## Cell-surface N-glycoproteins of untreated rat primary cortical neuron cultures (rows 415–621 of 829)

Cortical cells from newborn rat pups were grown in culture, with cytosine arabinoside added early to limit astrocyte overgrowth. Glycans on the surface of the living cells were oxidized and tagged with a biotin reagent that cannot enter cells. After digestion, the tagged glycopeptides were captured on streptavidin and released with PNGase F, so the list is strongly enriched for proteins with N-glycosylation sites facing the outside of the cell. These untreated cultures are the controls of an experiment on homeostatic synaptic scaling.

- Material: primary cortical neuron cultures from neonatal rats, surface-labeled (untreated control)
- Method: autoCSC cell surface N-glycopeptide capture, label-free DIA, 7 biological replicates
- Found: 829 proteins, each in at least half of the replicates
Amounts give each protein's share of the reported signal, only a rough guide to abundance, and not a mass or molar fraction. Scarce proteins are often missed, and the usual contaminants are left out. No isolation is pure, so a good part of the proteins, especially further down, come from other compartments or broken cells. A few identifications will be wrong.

- Snap25 (Synaptosomal-associated protein 25)	36 ppm, usual location: cytoplasm and perinuclear region
- Eno1 (Alpha-enolase)	36 ppm, usual location: cytoplasm and cell membrane
- Asic1 (Acid-sensing ion channel 1)	36 ppm, usual location: cell membrane and postsynaptic cell membrane
- Rab3a (Ras-related protein Rab-3A)	36 ppm, usual location: cytoplasm and cytosol
- Abca5 (Cholesterol transporter ABCA5)	35 ppm, usual location: lysosome and late endosome membrane
- Tpi1 (Triosephosphate isomerase)	35 ppm, usual location: cytoplasm
- F2r (Proteinase-activated receptor 1)	35 ppm, usual location: cell membrane
- Ndufab1 (Acyl carrier protein)	35 ppm
- B4F7C2	35 ppm
- Nptx1 (Neuronal pentraxin-1)	35 ppm, usual location: secreted and cytoplasmic vesicle
- Acta2/Actg2/Actc1/… (Actin, aortic smooth muscle)	35 ppm, usual location: cytoplasm and cytoskeleton
- Rgma (Repulsive guidance molecule BMP co-receptor a)	35 ppm
- Btbd17 (BTB domain containing 17)	35 ppm
- Uqcrc1 (Cytochrome b-c1 complex subunit 1, mitochondrial)	34 ppm, usual location: mitochondrion
- Cd82 (CD82 antigen)	34 ppm, usual location: cell membrane
- Cacna1c (Voltage-dependent L-type calcium channel subunit alpha-1C)	34 ppm, usual location: cell membrane and sarcolemma
- Cfl1 (Cofilin-1)	34 ppm, usual location: nucleus and cytoplasm
- Scn3a (Sodium channel protein type 3 subunit alpha)	33 ppm, usual location: cell membrane and basal cell membrane
- D4AEM7	33 ppm
- Atp2b2 (Plasma membrane calcium-transporting ATPase 2)	33 ppm, usual location: cell membrane and synapse
- Ubb/Rps27a/Uba52/… (Polyubiquitin-B)	33 ppm, usual location: cytoplasm and nucleus
- Itga7 (Integrin alpha-7)	33 ppm, usual location: membrane
- Vdac2 (Non-selective voltage-gated ion channel VDAC2)	33 ppm, usual location: mitochondrion and membrane
- Aldoa (Fructose-bisphosphate aldolase A)	33 ppm, usual location: cytoplasm and myofibril
- Ednrb (Endothelin receptor type B)	33 ppm, usual location: cell membrane
- Sncb (Beta-synuclein)	32 ppm, usual location: cytoplasm
- Hspa9 (Stress-70 protein, mitochondrial)	32 ppm, usual location: mitochondrion and nucleus
- Pgk1 (Phosphoglycerate kinase 1)	32 ppm, usual location: cytoplasm and cytosol
- Itfg1 (T-cell immunomodulatory protein)	32 ppm, usual location: secreted and cell membrane
- Ece2 (endothelin-converting enzyme 1)	32 ppm
- Cdh7 (Cadherin-7)	32 ppm, usual location: cell membrane
- Csmd2 (CUB and Sushi multiple domains 2)	31 ppm
- F2rl2 (Proteinase-activated receptor 3)	31 ppm, usual location: cell membrane
- Clmp (CXADR-like membrane protein)	31 ppm, usual location: cell junction and tight junction
- Uchl1 (Ubiquitin carboxyl-terminal hydrolase isozyme L1)	31 ppm, usual location: cytoplasm and endoplasmic reticulum
- P2rx4 (P2X purinoceptor 4)	31 ppm, usual location: cell membrane and lysosome
- Alpl (Alkaline phosphatase, tissue-nonspecific isozyme)	31 ppm, usual location: cell membrane and extracellular vesicle membrane
- Slitrk2 (SLIT and NTRK-like family, member 2)	31 ppm
- Ap1b1 (AP-1 complex subunit beta-1)	31 ppm, usual location: Golgi and cytoplasmic vesicle
- Atp5pd (ATP synthase peripheral stalk subunit d, mitochondrial)	31 ppm, usual location: mitochondrion
- Apoe (Apolipoprotein E)	31 ppm, usual location: secreted and extracellular space
- Ptprf (Receptor-type tyrosine-protein phosphatase F)	30 ppm, usual location: membrane
- Ywhag (14-3-3 protein gamma)	30 ppm, usual location: cytoplasm and cytosol
- Fgfrl1 (Fibroblast growth factor receptor-like 1)	30 ppm, usual location: cell membrane and Golgi
- Hsp90b1 (Endoplasmin)	30 ppm, usual location: endoplasmic reticulum and sarcoplasmic reticulum lumen
- Adgrg6 (Adhesion G-protein coupled receptor G6)	30 ppm
- Grik3 (Glutamate receptor ionotropic, kainate 3)	30 ppm, usual location: cell membrane and postsynaptic cell membrane
- Cntnap4 (Contactin associated protein family member 4)	30 ppm
- Fat1 (FAT atypical cadherin 1)	30 ppm
- Syn1 (Synapsin-1)	29 ppm, usual location: synapse and Golgi
- Ppia (Peptidyl-prolyl cis-trans isomerase A)	29 ppm, usual location: cytoplasm and secreted
- Ntn1 (Netrin-1)	29 ppm, usual location: secreted and cytoplasm
- Ldhb (L-lactate dehydrogenase B chain)	29 ppm, usual location: cytoplasm and mitochondrion
- Csf1 (Macrophage colony-stimulating factor 1)	28 ppm, usual location: cell membrane and secreted
- Cend1 (Cell cycle exit and neuronal differentiation protein 1)	28 ppm, usual location: membrane
- Rnf13 (E3 ubiquitin-protein ligase RNF13)	28 ppm, usual location: endoplasmic reticulum and late endosome membrane
- Atp5po (ATP synthase peripheral stalk subunit OSCP, mitochondrial)	28 ppm, usual location: mitochondrion
- Cacna1i (Voltage-dependent T-type calcium channel subunit alpha-1I)	27 ppm, usual location: membrane
- Idh3a (Isocitrate dehydrogenase [NAD] subunit alpha, mitochondrial)	27 ppm, usual location: mitochondrion
- Il1rapl1 (Interleukin-1 receptor accessory protein-like 1)	27 ppm, usual location: cell membrane and cytoplasm
- Prdx5 (Peroxiredoxin-5, mitochondrial)	27 ppm, usual location: mitochondrion and cytoplasm
- Mapt (Microtubule-associated protein tau)	27 ppm, usual location: cytoplasm and cytosol
- Sema3e (Semaphorin 3E)	27 ppm
- Slc25a5 (ADP/ATP translocase 2)	27 ppm, usual location: mitochondrion and membrane
- Nrp1 (Neuropilin-1)	26 ppm, usual location: mitochondrion and cell membrane
- Purb (Transcriptional regulator protein Pur-beta)	26 ppm, usual location: nucleus
- Mfsd4a (Major facilitator superfamily domain-containing protein 4A)	26 ppm
- Chst1 (Carbohydrate sulfotransferase 1)	26 ppm, usual location: Golgi
- Mdga1 (MAM domain-containing glycosylphosphatidylinositol anchor protein 1)	26 ppm, usual location: cell membrane
- Mrc2 (C-type mannose receptor 2)	25 ppm, usual location: cell membrane
- Slc44a1 (Choline transporter-like protein 1)	25 ppm, usual location: cell membrane and mitochondrion
- Lgals3bp (Galectin-3-binding protein)	25 ppm, usual location: secreted and extracellular space
- Nefm (Neurofilament medium polypeptide)	25 ppm, usual location: cytoplasm and cytoskeleton
- Slco1c1 (Solute carrier organic anion transporter family member 1C1)	25 ppm, usual location: cell membrane
- Atg9a (Autophagy-related protein 9A)	25 ppm, usual location: preautophagosomal structure membrane and cytoplasmic vesicle
- Brinp1 (BMP/retinoic acid-inducible neural-specific protein 1)	25 ppm, usual location: cytoplasm
- Epha4 (receptor protein-tyrosine kinase)	25 ppm
- Gpr12 (G-protein coupled receptor 12)	25 ppm, usual location: cell membrane
- Cox4i1 (Cytochrome c oxidase subunit 4 isoform 1, mitochondrial)	25 ppm, usual location: mitochondrion
- Pdia3 (Protein disulfide-isomerase A3)	24 ppm, usual location: endoplasmic reticulum and melanosome
- Tmem219 (Tmem219 protein)	24 ppm
- Tspan13 (Tetraspanin-13)	24 ppm, usual location: membrane
- Mif (Macrophage migration inhibitory factor)	24 ppm, usual location: secreted and cytoplasm
- Adcy6 (Adenylate cyclase type 6)	24 ppm, usual location: cell membrane and cell projection
- Gabra4 (Gamma-aminobutyric acid receptor subunit alpha-4)	24 ppm, usual location: cell membrane and postsynaptic cell membrane
- Fgfr3 (Fibroblast growth factor receptor)	24 ppm
- Adamtsl4 (ADAMTS-like protein 4)	24 ppm, usual location: secreted and extracellular space
- Dlat (Dihydrolipoyllysine-residue acetyltransferase component of pyruvate dehydrogenase complex, mitochondrial)	24 ppm, usual location: mitochondrion
- D3ZD09	24 ppm
- Atp5pf (ATP synthase peripheral stalk subunit F6, mitochondrial)	24 ppm, usual location: mitochondrion
- Dscaml1 (Cell adhesion molecule DSCAML1)	23 ppm
- Mmp15 (Matrix metallopeptidase 15)	23 ppm
- Pgam1 (Phosphoglycerate mutase 1)	23 ppm
- Ext1 (Exostosin-1)	23 ppm
- Kcnh7 (Voltage-gated inwardly rectifying potassium channel KCNH7)	23 ppm, usual location: cell membrane
- Gabra3 (Gamma-aminobutyric acid receptor subunit alpha-3)	22 ppm, usual location: postsynaptic cell membrane and cell membrane
- Icam1 (Intercellular adhesion molecule 1)	22 ppm, usual location: membrane
- Tuba4a (Tubulin alpha-4A chain)	22 ppm, usual location: cytoplasm and cytoskeleton
- Marcks (Myristoylated alanine-rich C-kinase substrate)	22 ppm, usual location: cell membrane and cytoplasm
- Atp6v1a (V-type proton ATPase catalytic subunit A)	22 ppm
- Nrgn (Neurogranin)	22 ppm, usual location: cytoplasm and synapse
- Oxct1 (Succinyl-CoA:3-ketoacid coenzyme A transferase 1, mitochondrial)	22 ppm, usual location: mitochondrion
- Plppr4 (Phospholipid phosphatase-related protein type 4)	22 ppm
- Sema4b (Semaphorin 4B)	22 ppm
- Lrp2 (Low-density lipoprotein receptor-related protein 2)	22 ppm, usual location: apical cell membrane and endosome lumen
- Angpt1 (Angiopoietin-1)	22 ppm
- Ssr2 (Translocon-associated protein subunit beta)	22 ppm
- Ifnar1 (Interferon alpha and beta receptor subunit 1)	22 ppm
- Insr (Insulin receptor)	21 ppm, usual location: cell membrane and late endosome
- Tmem25 (Transmembrane protein 25)	21 ppm
- Gnb2 (Guanine nucleotide-binding protein G(I)/G(S)/G(T) subunit beta-2)	21 ppm, usual location: cytoplasm and perinuclear region
- Hnrnpk (Heterogeneous nuclear ribonucleoprotein K)	21 ppm, usual location: cytoplasm and nucleus
- Pcdh19 (Protocadherin-19)	21 ppm
- Drd1 (D(1A) dopamine receptor)	21 ppm, usual location: cell membrane and endoplasmic reticulum
- Adamts15 (ADAM metallopeptidase with thrombospondin type 1 motif, 15)	20 ppm
- Q62797	20 ppm
- Pld3 (5'-3' exonuclease PLD3)	20 ppm, usual location: endoplasmic reticulum and lysosome
- B2RZD6	20 ppm
- Hnrnpa1 (Heterogeneous nuclear ribonucleoprotein A1)	20 ppm, usual location: nucleus and cytoplasm
- Clta (Clathrin light chain A)	20 ppm, usual location: cytoplasmic vesicle membrane and membrane
- Dlst (Dihydrolipoyllysine-residue succinyltransferase component of 2-oxoglutarate dehydrogenase complex, mitochondrial)	20 ppm, usual location: mitochondrion and nucleus
- Asic4 (Acid-sensing ion channel 4)	19 ppm, usual location: cell membrane
- Gabrg1 (Gamma-aminobutyric acid receptor subunit gamma-1)	19 ppm, usual location: postsynaptic cell membrane and cell membrane
- Atp1b3 (Sodium/potassium-transporting ATPase subunit beta-3)	19 ppm, usual location: apical cell membrane and basolateral cell membrane
- Ephb1 (Ephrin type-B receptor 1)	19 ppm, usual location: cell membrane and early endosome membrane
- Cpe (Carboxypeptidase E)	18 ppm, usual location: cytoplasmic vesicle and secretory vesicle
- Tmem200c (Transmembrane protein 200C)	18 ppm
- Gabrg2 (Gamma-aminobutyric acid receptor subunit gamma-2)	18 ppm, usual location: postsynaptic cell membrane and cell membrane
- Pon2 (Serum paraoxonase/arylesterase 2)	18 ppm, usual location: membrane
- Rps11 (Small ribosomal subunit protein uS17)	18 ppm, usual location: cytoplasm and nucleus
- Cox6c2 (Cytochrome c oxidase subunit 6C-2)	18 ppm, usual location: mitochondrion
- Vamp2 (Vesicle-associated membrane protein 2)	18 ppm, usual location: cytoplasmic vesicle and secretory vesicle
- Prss23 (Serine protease 23)	18 ppm, usual location: secreted
- Q5XIR1	18 ppm
- Atp6v0a1 (V-type proton ATPase 116 kDa subunit a 1)	18 ppm, usual location: cytoplasmic vesicle and clathrin-coated vesicle membrane
- Golm2 (Protein GOLM2)	18 ppm
- Lrfn2 (Leucine-rich repeat and fibronectin type-III domain-containing protein 2)	18 ppm, usual location: membrane and synapse
- Ano4 (Anoctamin)	18 ppm
- Nid1 (Nidogen 1)	18 ppm
- Rab10 (small monomeric GTPase)	18 ppm
- Slitrk1 (SLIT and NTRK-like family, member 1)	17 ppm
- Grm2 (Metabotropic glutamate receptor 2)	17 ppm, usual location: cell membrane and synapse
- Mt-co2 (Cytochrome c oxidase subunit 2)	17 ppm, usual location: mitochondrion
- Gba1 (Glucosylceramidase)	17 ppm
- Man2a2 (Alpha-mannosidase)	17 ppm
- Map1b (Microtubule-associated protein 1B)	17 ppm, usual location: cytoplasm and cytoskeleton
- Npy5r (Neuropeptide Y receptor type 5)	17 ppm, usual location: cell membrane
- Stim1 (Stromal interaction molecule 1)	17 ppm, usual location: cell membrane and endoplasmic reticulum
- Lgr4 (Leucine-rich repeat-containing G-protein coupled receptor 4)	17 ppm, usual location: cell membrane
- Atp1a1 (Sodium/potassium-transporting ATPase subunit alpha-1)	17 ppm, usual location: cell membrane and basolateral cell membrane
- Scn2a (Sodium channel protein type 2 subunit alpha)	16 ppm, usual location: cell membrane
- Slc25a12 (Electrogenic aspartate/glutamate antiporter SLC25A12, mitochondrial)	16 ppm, usual location: mitochondrion
- Rac1 (Ras-related C3 botulinum toxin substrate 1)	16 ppm, usual location: cell membrane and melanosome
- Uqcrc2 (Cytochrome b-c1 complex subunit 2, mitochondrial)	16 ppm, usual location: mitochondrion
- Atp5f1c (ATP synthase F(1) complex subunit gamma, mitochondrial)	16 ppm, usual location: mitochondrion
- Lrrn1 (Leucine-rich repeat neuronal protein 1)	16 ppm, usual location: membrane
- Hspa5 (Endoplasmic reticulum chaperone BiP)	16 ppm, usual location: endoplasmic reticulum and melanosome
- Pld5 (Phospholipase D family, member 5)	16 ppm
- Sprn (Shadow of prion protein)	16 ppm, usual location: cell membrane
- Hk1 (hexokinase)	16 ppm
- Slc8a2 (Sodium/calcium exchanger 2)	16 ppm, usual location: cell membrane and basolateral cell membrane
- Adgrl2 (Adhesion G protein-coupled receptor L2)	16 ppm, usual location: postsynaptic cell membrane
- Gnptab (N-acetylglucosamine-1-phosphotransferase subunits alpha/beta)	15 ppm
- Tctn2 (Cc1-3)	15 ppm
- Slc12a9 (Solute carrier family 12 member 9)	15 ppm, usual location: cell membrane and lysosome
- Myorg (Myogenesis-regulating glycosidase)	15 ppm
- Uqcrb (Cytochrome b-c1 complex subunit 7)	15 ppm
- Ywhab (14-3-3 protein beta/alpha)	15 ppm, usual location: cytoplasm and melanosome
- Nme2/Nme1 (Nucleoside diphosphate kinase B)	14 ppm, usual location: cytoplasm and cell projection
- Rab35 (Ras-related protein Rab-35)	14 ppm, usual location: cell membrane and membrane
- Celsr2 (Cadherin EGF LAG seven-pass G-type receptor 2)	14 ppm, usual location: cell membrane
- Cacna1e (Voltage-dependent R-type calcium channel subunit alpha-1E)	14 ppm, usual location: membrane
- Atp6v0d1 (V-type proton ATPase subunit)	14 ppm
- Prom1 (Prominin 1)	14 ppm
- Nefh (Neurofilament heavy chain)	14 ppm
- Cox5b (Cytochrome c oxidase subunit 5B, mitochondrial)	14 ppm, usual location: mitochondrion
- Rtn3 (Reticulon-3)	14 ppm, usual location: endoplasmic reticulum and Golgi
- Mtch2 (Mitochondrial carrier 2)	14 ppm
- Smo (Protein smoothened)	14 ppm, usual location: cell membrane and cell projection
- Abat (4-aminobutyrate aminotransferase, mitochondrial)	14 ppm, usual location: mitochondrion
- Megf8 (Multiple epidermal growth factor-like domains protein 8)	14 ppm, usual location: membrane
- Dpysl5 (Dihydropyrimidinase-related protein 5)	14 ppm, usual location: cytoplasm
- Atp2a2 (Sarcoplasmic/endoplasmic reticulum calcium ATPase 2)	14 ppm, usual location: endoplasmic reticulum and sarcoplasmic reticulum membrane
- Ttyh2 (Protein tweety homolog)	14 ppm
- Dclk1 (Doublecortin-like kinase 1)	13 ppm
- Mdh1 (Malate dehydrogenase, cytoplasmic)	13 ppm, usual location: cytoplasm and cytosol
- Cycs (Cytochrome c, somatic)	13 ppm, usual location: mitochondrion
- Pebp1 (Phosphatidylethanolamine-binding protein 1)	13 ppm, usual location: cytoplasm and membrane
- Atraid (RGD1311605 protein)	13 ppm
- Phb1 (Prohibitin 1)	13 ppm, usual location: mitochondrion and nucleus
- Slc6a1 (Sodium- and chloride-dependent GABA transporter 1)	13 ppm, usual location: cell membrane and presynapse
- Elapor2 (Endosome-lysosome associated apoptosis and autophagy regulator family member 2)	13 ppm
- Tmem87b (Transmembrane protein 87B)	13 ppm
- Atp6v1b2 (V-type proton ATPase subunit B, brain isoform)	13 ppm, usual location: apical cell membrane and melanosome
- Olfm3 (Noelin-3)	13 ppm, usual location: secreted and synapse
- Clptm1l (Lipid scramblase CLPTM1L)	12 ppm
- Pomt2 (Dolichyl-phosphate-mannose--protein mannosyltransferase)	12 ppm
- Pdhb (Pyruvate dehydrogenase E1 component subunit beta, mitochondrial)	12 ppm, usual location: mitochondrion
- Mme (Neprilysin)	12 ppm, usual location: cell membrane
- Grik5 (Glutamate receptor ionotropic, kainate 5)	12 ppm, usual location: cell membrane and postsynaptic cell membrane
- Dpysl3 (Dihydropyrimidinase-related protein 3)	12 ppm, usual location: cytoplasm and cell projection
- M0R749	12 ppm
- Map2 (Microtubule-associated protein 2)	12 ppm, usual location: cytoplasm and cytoskeleton
- Hsp90aa1 (Heat shock protein HSP 90-alpha)	12 ppm, usual location: nucleus and cytoplasm
- Fn1 (Fibronectin)	12 ppm, usual location: secreted and extracellular space
- Wnt7b (Protein Wnt)	12 ppm
- Ldha (L-lactate dehydrogenase A chain)	12 ppm, usual location: cytoplasm